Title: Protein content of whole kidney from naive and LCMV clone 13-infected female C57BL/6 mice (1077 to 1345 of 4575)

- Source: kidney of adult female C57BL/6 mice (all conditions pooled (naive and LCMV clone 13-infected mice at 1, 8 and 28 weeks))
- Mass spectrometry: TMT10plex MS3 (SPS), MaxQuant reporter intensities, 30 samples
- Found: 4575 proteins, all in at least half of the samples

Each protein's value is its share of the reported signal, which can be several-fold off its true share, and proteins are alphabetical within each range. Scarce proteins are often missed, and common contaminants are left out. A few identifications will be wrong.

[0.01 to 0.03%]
- Aacs (Acetoacetyl-CoA synthetase)
- Abcb7 (Iron-sulfur clusters transporter ABCB7, mitochondrial)
- Acot4 (Peroxisomal succinyl-coenzyme A thioesterase)
- Acyp2 (Acylphosphatase-2)
- Adss2 (Adenylosuccinate synthetase isozyme 2)
- Alad (Delta-aminolevulinic acid dehydratase)
- Aldh1a1 (Aldehyde dehydrogenase 1A1)
- Amt (Aminomethyltransferase, mitochondrial)
- Ankfy1 (Rabankyrin-5)
- Anxa1 (Annexin A1)
- Ap2a1 (AP-2 complex subunit alpha-1)
- Ap3d1 (AP-3 complex subunit delta-1)
- Apoh (Beta-2-glycoprotein 1)
- Arf6 (ADP-ribosylation factor 6)
- Arpc3 (Actin-related protein 2/3 complex subunit 3)
- Arpc4 (Actin-related protein 2/3 complex subunit 4)
- Atl3 (Atlastin-3)
- Atp5mf (ATP synthase F(0) complex subunit f, mitochondrial)
- Atp6v1c2 (V-type proton ATPase subunit C 2)
- Bckdhb (2-oxoisovalerate dehydrogenase subunit beta, mitochondrial)
- Bsnd (Barttin)
- Bzw1 (eIF5-mimic protein 2)
- C1qbp (Complement component 1 Q subcomponent-binding protein, mitochondrial)
- C4b (Complement C4-B)
- Cab39 (Calcium-binding protein 39)
- Calu (Calumenin)
- Camk2d (Calcium/calmodulin-dependent protein kinase type II subunit delta)
- Capg (Macrophage-capping protein)
- Caprin1 (Caprin-1)
- Capza2 (F-actin-capping protein subunit alpha-2)
- Cask (Peripheral plasma membrane protein CASK)
- Cavin1 (Caveolae-associated protein 1)
- Cdc37 (Hsp90 co-chaperone Cdc37)
- Cfb (Complement factor B)
- Clic5 (Chloride intracellular channel protein 5)
- Clpp (ATP-dependent Clp protease proteolytic subunit, mitochondrial)
- Clpx (ATP-dependent clpX-like chaperone, mitochondrial)
- Cmpk2 (UMP-CMP kinase 2, mitochondrial)
- Cnn2 (Calponin-2)
- Cnn3 (Calponin-3)
- Coa7 (Cytochrome c oxidase assembly factor 7)
- Col18a1 (Collagen alpha-1(XVIII) chain)
- Col4a2 (Collagen alpha-2(IV) chain)
- Coro1a (Coronin-1A)
- Cox6c (Cytochrome c oxidase subunit 6C)
- Crocc (Rootletin)
- Csde1 (Cold shock domain-containing protein E1)
- Cyfip1 (Cytoplasmic FMR1-interacting protein 1)
- Cyp2a4 (Cytochrome P450 2A4)
- Dcps (m7GpppX diphosphatase)
- Ddost (Dolichyl-diphosphooligosaccharide--protein glycosyltransferase 48 kDa subunit)
- Ddx17 (Probable ATP-dependent RNA helicase DDX17)
- Decr2 (Peroxisomal 2,4-dienoyl-CoA reductase [(3E)-enoyl-CoA-producing])
- Des (Desmin)
- Dhfr (Dihydrofolate reductase)
- Dhx15 (ATP-dependent RNA helicase DHX15)
- Dlg1 (Disks large homolog 1)
- Dnaja1 (DnaJ homolog subfamily A member 1)
- Dnaja3 (DnaJ homolog subfamily A member 3, mitochondrial)
- Dnpep (Aspartyl aminopeptidase)
- Dpp3 (Dipeptidyl peptidase 3)
- Dync1li1 (Cytoplasmic dynein 1 light intermediate chain 1)
- Echdc1 (Ethylmalonyl-CoA decarboxylase)
- Echdc3 (Enoyl-CoA hydratase domain-containing protein 3, mitochondrial)
- Eif1ax/Eif1a (Eukaryotic translation initiation factor 1A, X-chromosomal)
- Eif3i (Eukaryotic translation initiation factor 3 subunit I)
- Eif3j1/Eif3j2 (Eukaryotic translation initiation factor 3 subunit J-A)
- Eif5b (Eukaryotic translation initiation factor 5B)
- Epb41l2 (Band 4.1-like protein 2)
- Epb41l5 (Band 4.1-like protein 5)
- Erlin1 (Erlin-1)
- Erp44 (Endoplasmic reticulum resident protein 44)
- Ethe1 (Persulfide dioxygenase ETHE1, mitochondrial)
- FAM120A (Constitutive coactivator of PPAR-gamma-like protein 1)
- Fbp2 (Fructose-1,6-bisphosphatase isozyme 2)
- Fhl2 (Four and a half LIM domains protein 2)
- Fkbp3 (Peptidyl-prolyl cis-trans isomerase FKBP3)
- Fundc2 (FUN14 domain-containing protein 2)
- Galk1 (Galactokinase)
- Gars1 (Glycine--tRNA ligase)
- Gcnt1 (Beta-1,3-galactosyl-O-glycosyl-glycoprotein beta-1,6-N-acetylglucosaminyltransferase)
- Ggct (Gamma-glutamylcyclotransferase)
- Glod5 (Glyoxalase domain-containing protein 5)
- Gna13 (Guanine nucleotide-binding protein subunit alpha-13)
- Gnb1 (Guanine nucleotide-binding protein G(I)/G(S)/G(T) subunit beta-1)
- H1-3 (Histone H1.3)
- Hars1 (Histidine--tRNA ligase, cytoplasmic)
- Hspa12a (Heat shock 70 kDa protein 12A)
- Hspa4l (Heat shock 70 kDa protein 4L)
- Ide (Insulin-degrading enzyme)
- Igfbp7 (Insulin-like growth factor-binding protein 7)
- Isoc1 (Isochorismatase domain-containing protein 1)
- Itih4 (Inter alpha-trypsin inhibitor, heavy chain 4)
- Kyat1 (Kynurenine--oxoglutarate transaminase 1)
- Lactb (Serine beta-lactamase-like protein LACTB, mitochondrial)
- Lamp2 (Lysosome-associated membrane glycoprotein 2)
- Lars2 (Probable leucine--tRNA ligase, mitochondrial)
- Lgmn (Legumain)
- Luc7l2 (Putative RNA-binding protein Luc7-like 2)
- Lypla1 (Acyl-protein thioesterase 1)
- Map2k1 (Dual specificity mitogen-activated protein kinase kinase 1)
- Mapk1 (Mitogen-activated protein kinase 1)
- Matr3 (Matrin-3)
- Mpc1 (Mitochondrial pyruvate carrier 1)
- Mtap (S-methyl-5'-thioadenosine phosphorylase)
- Mtch2 (Mitochondrial carrier homolog 2)
- Mtnd5 (NADH-ubiquinone oxidoreductase chain 5)
- Mycbp2 (E3 ubiquitin-protein ligase MYCBP2)
- Myof (Myoferlin)
- Naca (Nascent polypeptide-associated complex subunit alpha, muscle-specific form)
- Napa (Alpha-soluble NSF attachment protein)
- Napg (Gamma-soluble NSF attachment protein)
- Naxe (NAD(P)H-hydrate epimerase)
- Ndufb4 (NADH dehydrogenase [ubiquinone] 1 beta subcomplex subunit 4)
- Ndufb7 (NADH dehydrogenase [ubiquinone] 1 beta subcomplex subunit 7)
- Ndufb8 (NADH dehydrogenase [ubiquinone] 1 beta subcomplex subunit 8, mitochondrial)
- Ndufs5 (NADH dehydrogenase [ubiquinone] iron-sulfur protein 5)
- Nmt1 (Glycylpeptide N-tetradecanoyltransferase 1)
- Nsfl1c (NSFL1 cofactor p47)
- Nt5c3a (Cytosolic 5'-nucleotidase 3A)
- Nucb1 (Nucleobindin-1)
- Oxnad1 (Oxidoreductase NAD-binding domain-containing protein 1)
- Pafah1b1 (Platelet-activating factor acetylhydrolase IB subunit beta)
- Pak2 (Serine/threonine-protein kinase PAK 2)
- Pcyt2 (Ethanolamine-phosphate cytidylyltransferase)
- Pdxdc1 (Pyridoxal-dependent decarboxylase domain-containing protein 1)
- Pdzk1ip1 (PDZK1-interacting protein 1)
- Pgm2 (Phosphopentomutase)
- Picalm (Phosphatidylinositol-binding clathrin assembly protein)
- Pitpna (Phosphatidylinositol transfer protein alpha isoform)
- Plaa (Phospholipase A-2-activating protein)
- Plxnb2 (Plexin-B2)
- Podxl (Podocalyxin)
- Prom1 (Prominin-1)
- Psmb2 (Proteasome subunit beta type-2)
- Psmc4 (26S proteasome regulatory subunit 6B)
- Ptges2 (Prostaglandin E synthase 2)
- Ptpn6 (Tyrosine-protein phosphatase non-receptor type 6)
- Pygl (Glycogen phosphorylase, liver form)
- Pyroxd2 (Pyridine nucleotide-disulfide oxidoreductase domain-containing protein 2)
- Rai14 (Ankycorbin)
- Rala (Ras-related protein Ral-A)
- Ralb (Ras-related protein Ral-B)
- Ranbp2 (E3 SUMO-protein ligase RanBP2)
- Rap1a (Ras-related protein Rap-1A)
- Rbm47 (RNA-binding protein 47)
- Rpl18 (Large ribosomal subunit protein eL18)
- Rpl19 (Large ribosomal subunit protein eL19)
- Rpl24 (Large ribosomal subunit protein eL24)
- Rpl35a (Large ribosomal subunit protein eL33)
- Rpl37a (Large ribosomal subunit protein eL43)
- Rplp2 (Large ribosomal subunit protein P2)
- Rpsa (Small ribosomal subunit protein uS2)
- Rras2 (Ras-related protein R-Ras2)
- Ruvbl2 (RuvB-like 2)
- Sae1 (SUMO-activating enzyme subunit 1)
- Samd9l (Sterile alpha motif domain-containing protein 9-like)
- Samhd1 (Deoxynucleoside triphosphate triphosphohydrolase SAMHD1)
- Sar1a (Small COPII coat GTPase SAR1A)
- Sfxn2 (Sideroflexin-2)
- Skp1 (S-phase kinase-associated protein 1)
- Slc15a2 (Solute carrier family 15 member 2)
- Slc16a7 (Monocarboxylate transporter 2)
- Slc5a1 (Sodium/glucose cotransporter 1)
- Slc5a10 (Sodium/mannose cotransporter SLC5A10)
- Slk (STE20-like serine/threonine-protein kinase)
- Snx5 (Sorting nexin-5)
- Spta1 (Spectrin alpha chain, erythrocytic 1)
- Sptb (Spectrin beta chain, erythrocytic)
- Srrt (Serrate RNA effector molecule homolog)
- Srsf2 (Serine/arginine-rich splicing factor 2)
- Srsf5 (Serine/arginine-rich splicing factor 5)
- Srsf6 (Serine/arginine-rich splicing factor 6)
- Stat1 (Signal transducer and activator of transcription 1)
- Strap (Serine-threonine kinase receptor-associated protein)
- Stxbp2 (Syntaxin-binding protein 2)
- Sub1 (Activated RNA polymerase II transcriptional coactivator p15)
- Sumo3 (Small ubiquitin-related modifier 3)
- Tars1 (Threonine--tRNA ligase 1, cytoplasmic)
- Tfam (Transcription factor A, mitochondrial)
- Tgfbi (Transforming growth factor-beta-induced protein ig-h3)
- Tiprl (TIP41-like protein)
- Tmod3 (Tropomodulin-3)
- Tns2 (Tensin-2)
- Tomm40 (Mitochondrial import receptor subunit TOM40 homolog)
- Tubb2a (Tubulin beta-2A chain)
- Tubb5 (Tubulin beta-5 chain)
- Twf1 (Twinfilin-1)
- Uba2 (SUMO-activating enzyme subunit 2)
- Ube2l3 (Ubiquitin-conjugating enzyme E2 L3)
- Ugt3a1 (UDP-glucuronosyltransferase 3A1)
- Upf1 (Regulator of nonsense transcripts 1)
- Vapb (Vesicle-associated membrane protein-associated protein B)
- Vat1 (Synaptic vesicle membrane protein VAT-1 homolog)
- Vill (Villin-like protein)
- Vps26a (Vacuolar protein sorting-associated protein 26A)

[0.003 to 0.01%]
- Aarsd1 (Alanyl-tRNA editing protein Aarsd1)
- Abcb1a (ATP-dependent translocase ABCB1)
- Agpat3 (1-acyl-sn-glycerol-3-phosphate acyltransferase gamma)
- Akr1b7 (Aldo-keto reductase family 1 member B7)
- Arl8a (ADP-ribosylation factor-like protein 8A)
- Arpc1a (Actin-related protein 2/3 complex subunit 1A)
- Arpc1b (Actin-related protein 2/3 complex subunit 1B)
- Arpc5 (Actin-related protein 2/3 complex subunit 5)
- Asph (Aspartyl/asparaginyl beta-hydroxylase)
- Atad1 (Outer mitochondrial transmembrane helix translocase)
- Cbr4 (3-oxoacyl-[acyl-carrier-protein] reductase)
- Ckb (Creatine kinase B-type)
- Cmas (N-acylneuraminate cytidylyltransferase)
- Cnot11 (CCR4-NOT transcription complex subunit 11)
- Cul3 (Cullin-3)
- Cyp4a14 (Cytochrome P450 4A14)
- Dcn (Decorin)
- Ddah2 (Putative hydrolase DDAH2)
- Ddx21 (Nucleolar RNA helicase 2)
- Dpp7 (Dipeptidyl peptidase 2)
- Eci3 (Enoyl-CoA delta isomerase 3, peroxisomal)
- Eftud2 (116 kDa U5 small nuclear ribonucleoprotein component)
- Ehd2 (EH domain-containing protein 2)
- Eif3e (Eukaryotic translation initiation factor 3 subunit E)
- Farsa (Phenylalanine--tRNA ligase alpha subunit)
- Fkbp8 (Peptidyl-prolyl cis-trans isomerase FKBP8)
- Get3 (ATPase GET3)
- Gphn (Gephyrin)
- Gtpbp1 (GTP-binding protein 1)
- Hmgcs2 (Hydroxymethylglutaryl-CoA synthase, mitochondrial)
- Metap2 (Methionine aminopeptidase 2)
- Mtpn (Myotrophin)
- Mtx2 (Metaxin-2)
- Myo5b (Unconventional myosin-Vb)
- Nat8f1 (N-acetyltransferase 8F1)
- Nherf2 (Na(+)/H(+) exchange regulatory cofactor NHE-RF2)
- Oxsm (3-oxoacyl-[acyl-carrier-protein] synthase, mitochondrial)
- Papss1 (Bifunctional 3'-phosphoadenosine 5'-phosphosulfate synthase 1)
- Pcyox1 (Prenylcysteine oxidase 1)
- Pdgfrb (Platelet-derived growth factor receptor beta)
- Pdk2 ([Pyruvate dehydrogenase (acetyl-transferring)] kinase isozyme 2, mitochondrial)
- Pdk3 ([Pyruvate dehydrogenase (acetyl-transferring)] kinase isozyme 3, mitochondrial)
- Pdlim5 (PDZ and LIM domain protein 5)
- Phyh (Phytanoyl-CoA dioxygenase, peroxisomal)
- Plekha7 (Pleckstrin homology domain-containing family A member 7)
- Ppm1g (Protein phosphatase 1G)
- Ppp2ca (Serine/threonine-protein phosphatase 2A catalytic subunit alpha isoform)
- Prmt1 (Protein arginine N-methyltransferase 1)
- Prpf19 (Pre-mRNA-processing factor 19)
- Psmd14 (26S proteasome non-ATPase regulatory subunit 14)
- Psmd6 (26S proteasome non-ATPase regulatory subunit 6)
- Puf60 (Poly(U)-binding-splicing factor PUF60)
- Rmdn3 (Regulator of microtubule dynamics protein 3)
- Rpl15 (Large ribosomal subunit protein eL15)
- Rps10 (Small ribosomal subunit protein eS10)
- Rtn4ip1 (NAD(P)H oxidoreductase RTN4IP1, mitochondrial)
- S100a11 (Protein S100-A11)
- Sarnp (SAP domain-containing ribonucleoprotein)
- Serpina6 (Corticosteroid-binding globulin)
- Serpinb1a (Leukocyte elastase inhibitor A)
- Slc16a1 (Monocarboxylate transporter 1)
- Slc22a1 (Solute carrier family 22 member 1)
- Slc22a2 (Solute carrier family 22 member 2)
- Slc7a8 (Large neutral amino acids transporter small subunit 2)
- Sntb2 (Beta-2-syntrophin)
- Snx3 (Sorting nexin-3)
- Spag9 (C-Jun-amino-terminal kinase-interacting protein 4)
- Thrap3 (Thyroid hormone receptor-associated protein 3)
- Tjp2 (Tight junction protein 2)
- Tmed4 (Transmembrane emp24 domain-containing protein 4)
- Ttc38 (Tetratricopeptide repeat protein 38)
- Ubr4 (E3 ubiquitin-protein ligase UBR4)
- Vps4b/Vps4a (Vacuolar protein sorting-associated protein 4B)